## yfiB (Uncharacterized ABC transporter ATP-binding protein YfiB), Bacillus subtilis

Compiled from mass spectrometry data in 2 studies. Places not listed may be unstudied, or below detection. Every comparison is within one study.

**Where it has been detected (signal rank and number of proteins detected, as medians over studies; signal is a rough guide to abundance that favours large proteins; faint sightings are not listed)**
- pellicle biofilm	no. 1700 of 2500 (1 study)

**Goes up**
- 3% ethanol (60 min) vs untreated, in stressosome deletion strain, in Bacillus subtilis PY79 cells with clean deletion of rsbRA-rsbS and all other stressosome components: quantified only in Deletion ethanol (n=3)
- 3% ethanol (60 min) vs untreated, in rsbRA/rsbS stop-codon strain, in Bacillus subtilis PY79 cells with stop codons in rsbRA and rsbS and deletion of other stressosome components: quantified only in Stop ethanol (n=3)